Title: Homo sapiens BAG3 – BAG family molecular chaperone regulator 3 (entries 1 to 238 of 952)

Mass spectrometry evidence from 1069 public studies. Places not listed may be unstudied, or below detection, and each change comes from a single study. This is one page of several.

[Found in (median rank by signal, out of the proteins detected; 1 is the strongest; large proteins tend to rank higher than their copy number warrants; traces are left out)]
MCF7-TR cells: #77 of 1300 (1 study)
head and neck squamous cell carcinoma tumor: #230 of 9200 (1 study)
bronchial epithelial cells (Homo sapiens with Severe acute respiratory syndrome-related coronavirus): #200 of 5400 (1 study)
type 2 skeletal muscle fibers: #120 of 1900 (1 study)
bronchial epithelial cells: #220 of 5500 (1 study)
bronchial epithelial cells (Homo sapiens with Severe acute respiratory syndrome coronavirus 2): #230 of 5400 (1 study)
MCF7 and T47D cells: #280 of 7400 (1 study)
type 1 skeletal muscle fibers: #150 of 1900 (1 study)
left atrial appendage: #260 of 2200 (1 study)
myoblasts (Homo sapiens with Zika virus): #330 of 3300 (1 study)
myoblasts: #330 of 3400 (1 study)
AC16 cells (Homo sapiens with Severe acute respiratory syndrome coronavirus 2): #390 of 4400 (1 study)
hepatic stellate cells: #500 of 6400 (1 study)
soleus muscle: #440 of 4700 (2 studies, 290 to 590)
left ventricle myocardium: #350 of 2800 (1 study)
skeletal muscle fibers: #310 of 2200 (7 studies, 260 to 440)
fibroblasts (Homo sapiens with Murine respirovirus): #590 of 7300 (1 study)
fibroblasts (Homo sapiens with human cytomegalovirus): #560 of 6600 (1 study)
left ventricle: #510 of 5000 (5 studies, 460 to 710)
A-498 cells: #530 of 5300 (2 studies, 480 to 580)
U-87 MG cells: #620 of 7400 (3 studies, 390 to 1400)
A431/CCKBR cells: #440 of 3500 (1 study)
HFFF2 cells (Homo sapiens with Human betaherpesvirus 5): #610 of 6800 (1 study)
SCC61 cells: #440 of 3300 (1 study)
synovial fibroblasts: #490 of 4100 (2 studies, 85 to 900)
SNU-423 cells: #630 of 6600 (1 study)
skeletal muscle: #370 of 2100 (17 studies, middle half 330 to 520)
interventricular septum: #600 of 5400 (1 study)
GAMG cells: #690 of 7000 (2 studies, 410 to 980)
PANC-1 and stellate cell co-culture: #390 of 2200 (1 study)
left atrium: #620 of 5300 (1 study)
mesenchymal stem cells: #680 of 6300 (3 studies, 640 to 800)
BJ-5ta cells: #690 of 6400 (1 study)
right atrium: #630 of 5200 (2 studies, 560 to 700)
U251 cells: #640 of 5400 (3 studies, 630 to 1800)
cultured breast cell line: #730 of 6900 (1 study)
MRC-5 cells (Homo sapiens with Simian adenovirus Y25 with Severe acute respiratory syndrome coronavirus 2): #680 of 5900 (1 study)
LM2 cells: #770 of 7400 (1 study)
HEK293A cells: #590 of 4400 (1 study)
right atrial appendage: #570 of 3900 (1 study)
skeletal muscle interstitial fluid: #180 of 380 (1 study)
pancreatic cancer cell lines: #550 of 3500 (1 study)
HFFF-TERT fibroblasts (Homo sapiens with Human betaherpesvirus 5): #790 of 7000 (2 studies, 530 to 1000)
SQ20B cells: #540 of 3200 (1 study)
buccal epithelial cells: #200 of 440 (1 study)
BxPC-3 cells: #550 of 3300 (3 studies, 540 to 800)
HPNE cells: #670 of 4900 (1 study)
SGBS preadipocytes: #500 of 2600 (1 study)
urothelial tumor cells: #600 of 3700 (1 study)
iPSC-derived cardiomyocytes: #560 of 3300 (7 studies, 380 to 4500)
SUM159PT cells: #740 of 5600 (6 studies, 330 to 1900)
heart left ventricle: #560 of 3100 (5 studies, 410 to 600)
organotypic epidermis: #830 of 6700 (1 study)
H226 cells: #580 of 3100 (1 study)
BeWo b30 cells: #660 of 4000 (1 study)
hTERT RPE-1 cells: #890 of 7100 (3 studies, 580 to 900)
A549-ACE2 cells (Homo sapiens with Severe acute respiratory syndrome-related coronavirus): #800 of 5700 (1 study)
synovial membrane: #900 of 7000 (1 study)
LM3 cells: #780 of 5300 (1 study)
D283 Med cells: #1100 of 9600 (1 study)
HFF-1 cells (Homo sapiens with Monkeypox virus): #610 of 3000 (1 study)
N/TERT keratinocytes: #760 of 4700 (1 study)
inner foreskin: #270 of 580 (1 study)
MCF-7 cells: #740 of 4400 (34 studies, middle half 540 to 1100)
epithelial cells: #600 of 2900 (1 study)
epidermis of skin equivalent: #680 of 3700 (1 study)
OKF6/TERT1 cells: #730 of 4100 (1 study)
iPSC-derived myoblasts: #860 of 5700 (1 study)
HBEC3-KT cells: #780 of 4600 (1 study)
mesangial cells: #940 of 6800 (1 study)
HK-2 cells (Homo sapiens with Severe acute respiratory syndrome coronavirus 2): #750 of 4300 (1 study)
HFFF2 cells: #940 of 6700 (1 study)
HFFF-TERT fibroblasts: #950 of 6900 (2 studies, 800 to 1100)
1321N1 cells: #1200 of 11000 (1 study)
outer foreskin: #280 of 600 (1 study)
H4 cells: #830 of 5100 (1 study)
liver sinusoidal endothelial cells: #960 of 6800 (1 study)
meibomian gland carcinoma cells: #710 of 3800 (1 study)
HFFF-TERT fibroblasts (Homo sapiens with Vaccinia virus): #980 of 6900 (2 studies, 790 to 1200)
cartilage chondrocytes: #660 of 3100 (1 study)
cholangiocytes: #1000 of 7500 (1 study)
Panc-1 cells: #890 of 5600 (8 studies, middle half 410 to 940)
cardiac organoids: #870 of 5200 (2 studies, 490 to 1200)
A549 cells (Homo sapiens with Severe acute respiratory syndrome coronavirus 2): #770 of 4100 (4 studies, 630 to 1800)
urothelial tumoroids: #750 of 3800 (1 study)
glioblastoma tumor: #680 of 3100 (1 study)
luminal progenitor cells: #940 of 5800 (1 study)
medulla oblongata: #670 of 2900 (1 study)
EA.hy926 cells: #1100 of 7900 (2 studies, 1000 to 1200)
mammary xenograft tumor (Homo sapiens with Mus musculus): #1100 of 8100 (1 study)
HPDE cells: #630 of 2500 (1 study)
dermal lymphatic endothelial cells: #860 of 4600 (1 study)
renal proximal tubular epithelial cells: #1100 of 7500 (1 study)
bronchoalveolar lavage fluid: #570 of 2000 (1 study)
NCI-H1650 cells: #740 of 3300 (1 study)
skin organoid epidermis: #1100 of 7100 (1 study)
trophectoderm stem cells: #710 of 3000 (1 study)
lentoid bodies: #1200 of 8700 (1 study)
MRC-5 cells: #900 of 4700 (2 studies, 740 to 1000)
renal proximal tubular epithelial cells (Homo sapiens with BK polyomavirus): #1100 of 7500 (1 study)
ECRF24 cells: #750 of 3300 (1 study)
brown adipocytes: #720 of 3100 (1 study)
urothelial cells (Homo sapiens with BK polyomavirus): #1100 of 7500 (1 study)
colon submucosa/wall: #720 of 3000 (1 study)
urothelial cells: #1100 of 7500 (1 study)
KMS-34 cells: #900 of 4700 (1 study)
MDA-MB-436 cells: #540 of 1600 (1 study)
astrocytes: #840 of 4000 (3 studies, 720 to 2600)
bone marrow mesenchymal stem cells: #1100 of 7100 (1 study)
HaCaT cells: #940 of 4900 (6 studies, 620 to 1400)
JSQ-3 cells: #780 of 3300 (1 study)
glioblastoma cells: #1100 of 6800 (4 studies, 600 to 1900)
H1975 cells: #750 of 3000 (1 study)
brain microvascular endothelial cells: #950 of 4900 (5 studies, 920 to 1200)
alveolar type 2 epithelial cells: #700 of 2600 (1 study)
HGEK-16 gingival keratinocytes (Homo sapiens with Aggregatibacter aphrophilus): #790 of 3300 (1 study)
HFF-1 cells (Homo sapiens with Human betaherpesvirus 5): #980 of 5100 (1 study)
giant cell tumor of bone cells: #1200 of 7000 (1 study)
ReN-derived astrocytes: #680 of 2300 (1 study)
K029A cells: #1100 of 6600 (1 study)
H292 cells: #580 of 1700 (1 study)
foreskin fibroblasts: #990 of 4900 (2 studies, 980 to 1000)
SK-MEL-28 cells: #1200 of 7000 (2 studies, 750 to 1600)
1BR3-hTERT cells: #1200 of 7400 (1 study)
epidermis: #680 of 2300 (3 studies, 430 to 990)
HCCLM3 cells: #1100 of 5800 (1 study)
HUVEC: #1200 of 6500 (5 studies, 650 to 2200)
RPE1 cells: #890 of 3800 (4 studies, 670 to 1400)
HGEK-16 gingival keratinocytes (Homo sapiens with Aggregatibacter aphrophilus with Aggregatibacter actinomycetemcomitans): #840 of 3300 (1 study)
aortic smooth muscle cells: #1100 of 5300 (1 study)
HGEK-16 gingival keratinocytes: #820 of 3100 (1 study)
heart: #780 of 2800 (5 studies, 480 to 1100)
triple-negative breast cancer cells: #720 of 2300 (1 study)
HaCaT cells (Homo sapiens with Human alphaherpesvirus 1): #1100 of 5800 (1 study)
SCC13 cells: #990 of 4400 (1 study)
pericytes (Homo sapiens with Severe acute respiratory syndrome coronavirus 2): #1200 of 6500 (1 study)
THP-1 macrophages (Homo sapiens with Vaccinia virus): #1300 of 7200 (1 study)
DU145 cells: #1200 of 6200 (2 studies, 1100 to 1300)
cardiac fibroblasts: #870 of 3200 (2 studies, 790 to 950)
SKOV3-IP1 cells: #1200 of 6300 (1 study)
dermal fibroblasts: #1100 of 5300 (8 studies, middle half 1000 to 1200)
intrahepatic cholangiocarcinoma cell lines: #800 of 2700 (1 study)
muscle-tendon tissue: #850 of 3000 (1 study)
stratum corneum: #930 of 3500 (1 study)
pericytes (Homo sapiens with Human immunodeficiency virus 1 with Severe acute respiratory syndrome coronavirus 2): #1300 of 6500 (1 study)
RPTEC/TERT1 cells: #900 of 3300 (2 studies, 890 to 920)
ACHN cells: #920 of 3400 (1 study)
LPS141 cells: #1300 of 6600 (1 study)
valve interstitial cells: #1400 of 7600 (1 study)
iPSC-derived retinal pigment epithelium: #1400 of 7600 (1 study)
esophageal epithelium: #790 of 2500 (1 study)
NCI-H1975 cells: #1400 of 7900 (1 study)
metastatic tumor: #730 of 2100 (1 study)
placental villi (Homo sapiens with Zika virus): #910 of 3200 (1 study)
MFM223 and MDA-MB-231 cells: #1300 of 6900 (1 study)
Caki-1 cells: #930 of 3400 (1 study)
GSC456 glioblastoma stem cells: #1400 of 7000 (1 study)
SNU-C5 cells (Homo sapiens with Escherichia coli): #1500 of 9100 (1 study)
HFFF-TERT fibroblasts (Homo sapiens with human cytomegalovirus): #1200 of 5800 (1 study)
cultured adipocytes: #1300 of 6000 (1 study)
SNU-C5 cells: #1400 of 8000 (1 study)
NB1 cells: #1500 of 8300 (2 studies, 990 to 2000)
Caki-2 cells: #930 of 3300 (1 study)
WPMY-1 cells: #910 of 3100 (1 study)
kidney tubular epithelial cells: #1600 of 9200 (1 study)
melanoma tumor: #860 of 2700 (1 study)
NCI-H292 cells: #740 of 2000 (1 study)
BT40 cells: #1100 of 4600 (1 study)
HGEK-16 gingival keratinocytes (Homo sapiens with Aggregatibacter actinomycetemcomitans): #950 of 3300 (1 study)
SW1990 cells: #1400 of 7000 (1 study)
skeletal muscle myotubes: #970 of 3400 (2 studies, 400 to 1500)
Hep3B2.1-7 cells: #1400 of 6600 (1 study)
A549 cells (Homo sapiens with Simian adenovirus Y25 with Severe acute respiratory syndrome coronavirus 2): #1300 of 6400 (1 study)
TIG-3 cells: #1400 of 6700 (1 study)
nasal secretions: #620 of 1400 (1 study)
Hs 766T cells: #820 of 2400 (2 studies, 790 to 850)
tumor: #1300 of 6200 (1 study)
UM-UC-3 cells: #1200 of 5200 (1 study)
osteoblasts: #1400 of 7100 (1 study)
fibroblasts: #1400 of 6800 (5 studies, 590 to 3700)
esophagus: #890 of 2800 (6 studies, 520 to 2400)
dental pulp stem cells: #1100 of 4400 (1 study)
coronary artery smooth muscle cells: #1000 of 3600 (2 studies, 930 to 1100)
OE33 cells: #1100 of 4600 (2 studies, 1000 to 1300)
TT cells: #1500 of 8100 (1 study)
NCI-H1568 cells: #1400 of 7200 (1 study)
chorionic villus: #440 of 680 (1 study)
WM239A cells: #1400 of 7200 (1 study)
myocardium: #910 of 2800 (1 study)
H441 cells: #1500 of 7600 (3 studies, 1100 to 1800)
RCC4 cells: #1400 of 6300 (1 study)
SaOS-2 cells: #1300 of 5400 (2 studies, 900 to 1600)
coronary artery endothelial cells: #1100 of 3900 (4 studies, 760 to 1700)
786-O cells: #810 of 2200 (1 study)
RD cells: #1500 of 7700 (2 studies, 1200 to 1800)
A375 cells: #1300 of 5800 (13 studies, middle half 1200 to 1600)
choroid plexus organoids: #1400 of 6300 (1 study)
ERα-CALUX cells: #1200 of 4700 (1 study)
HMEC-1 cells: #1000 of 3300 (1 study)
nasal mucosa: #1100 of 4000 (1 study)
HFF-1 cells: #1200 of 4700 (4 studies, 630 to 1700)
LS180 cells: #1900 of 11000 (1 study)
osteosarcoma cells: #1500 of 7100 (1 study)
placental villi: #1000 of 3200 (1 study)
Panc 10.05 cells: #1300 of 5500 (1 study)
DKFZ-BT40 cells: #1400 of 5600 (1 study)
skin fibroblasts: #1200 of 4100 (9 studies, middle half 1000 to 1400)
hippocampus: #1200 of 4200 (3 studies, 740 to 1600)
A549 cells (Homo sapiens with Influenza A virus): #1500 of 7100 (4 studies, 640 to 2100)
KYSE-270 cells: #1700 of 8300 (1 study)
MD55A3 cells: #1600 of 7700 (1 study)
SU-DIPGXIII cells: #940 of 2600 (1 study)
A549 cells (Homo sapiens with Influenza B virus): #1300 of 5300 (1 study)
induced hepatocytes: #1400 of 5900 (1 study)
DLD-1 cells: #1100 of 3800 (9 studies, middle half 1000 to 1800)
PNT1A cells: #1300 of 5300 (1 study)
lung adenocarcinoma cells: #1600 of 7100 (2 studies, 1400 to 1700)
iPSC-derived endothelial cells: #1500 of 6700 (1 study)
femoral artery: #1100 of 3600 (1 study)
A375R cells: #1400 of 5600 (1 study)
MNT-1 cells: #1400 of 5800 (2 studies)
HCT116 cells: #1300 of 5100 (34 studies, middle half 930 to 1600)
blood outgrowth endothelial cells: #1700 of 8300 (1 study)
saliva: #600 of 1000 (1 study)
dorsolateral prefrontal cortex: #1000 of 2800 (1 study)
myotubes: #1100 of 3700 (2 studies, 690 to 1600)
pancreatic ductal adenocarcinoma cells: #720 of 1400 (1 study)
U2OS cells: #1500 of 5900 (16 studies, middle half 1200 to 1800)
MelJuSo cells: #1400 of 5000 (2 studies, 1200 to 1500)
DAOY cells: #1500 of 5900 (2 studies, 1100 to 1800)
RKO cells: #1500 of 5900 (7 studies, 800 to 2500)
SK-N-BE(2) cells (Homo sapiens with Human alphaherpesvirus 3): #1400 of 5600 (1 study)
pancreatic cancer cells: #1600 of 7000 (2 studies, 600 to 2600)
Flp-In 293 cells: #1700 of 7700 (1 study)
urinary bladder: #1300 of 4600 (1 study)
keratinocytes: #1200 of 4100 (6 studies, 730 to 1800)
internal thoracic artery endothelial cells: #1100 of 3000 (1 study)
bone marrow mesenchymal stromal cells: #1400 of 4800 (2 studies, 1100 to 1600)